Title: TG 18:4_16:0_16:1

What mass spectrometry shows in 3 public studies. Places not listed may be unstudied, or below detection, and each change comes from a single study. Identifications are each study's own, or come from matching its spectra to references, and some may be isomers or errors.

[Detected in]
skeletal muscle (Danio rerio)  1 study
bone (Homo sapiens)  1 study
liver (Mus musculus)  1 study